ACT11 (Actin-11) in Arabidopsis thaliana

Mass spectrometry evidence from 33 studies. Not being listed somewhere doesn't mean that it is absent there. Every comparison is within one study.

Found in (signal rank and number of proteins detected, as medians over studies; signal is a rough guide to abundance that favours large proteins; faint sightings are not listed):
- rosette; #110 of 4600 (2 studies, 110 to 120)
- seedling; #150 of 4700 (9 studies, middle half 130 to 280)
- root; #270 of 5700 (6 studies, 44 to 1000)
- seedling (Arabidopsis thaliana with Actinacidiphila cocklensis); #240 of 2400 (1 study)
- seedling (Arabidopsis thaliana with Actinacidiphila bryophytorum); #280 of 2400 (1 study)
- shoot; #470 of 4400 (5 studies, 75 to 1900)
- mature pollen; #720 of 3700 (1 study)
- cultured cells; #1000 of 5100 (2 studies, 17 to 2100)
- seed; #1400 of 7800 (1 study)
- leaf epidermis; #1400 of 3700 (1 study)
- leaf epidermis (Arabidopsis thaliana with Fusarium graminearum); #2100 of 3600 (1 study)
- leaf; #2200 of 3100 (3 studies, 1300 to 2800)
- whole plant; #2800 of 4800 (4 studies, 1000 to 3200)

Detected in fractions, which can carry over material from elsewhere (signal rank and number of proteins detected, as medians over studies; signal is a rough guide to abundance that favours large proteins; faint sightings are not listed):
- seed, polysomes; #280 of 5300 (1 study)
- seed, monosomes; #600 of 6300 (1 study)
- cultured cells, clathrin-coated vesicles; #610 of 3400 (1 study)

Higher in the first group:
- imbibed (48 h) vs after-ripened seeds, monosomal fraction — seeds of Arabidopsis thaliana accession Cvi-0 — 2.4x (n=3)
- nitrogen starvation vs control with nitrogen — Arabidopsis thaliana Col-0 plants — 2.1x (n=4)
- nitrogen starvation vs control with nitrogen, in atg5 knockout — Arabidopsis thaliana plants — 2x (n=4)
- nitrogen starvation vs control with nitrogen, in atg7 knockout — Arabidopsis thaliana plants — 1.6x (n=4)
- nitrogen starvation vs control with nitrogen, in atg8 nine-gene mutant — Arabidopsis thaliana plants — 1.9x (n=4)

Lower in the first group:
- ciaf1-1 mutant vs wild type Col-0 — leaves of mature rosette of Arabidopsis thaliana — 1.3x (n=2)
- Cvi-0 vs Col-0, imbibed seeds, polysomal fraction — seeds of Arabidopsis thaliana accession Cvi-0 vs seeds of Arabidopsis thaliana accession Col-0 — 2.9x (n=3)

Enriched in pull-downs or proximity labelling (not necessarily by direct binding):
- SWP73A-YFP pull-down vs YFP-only control — anti-GFP pull-downs from three-week-old Arabidopsis thaliana plants — 3.7x (n=6)
- SWP73B-YFP pull-down vs YFP-only control — anti-GFP pull-downs from three-week-old Arabidopsis thaliana plants — 3.5x (n=6)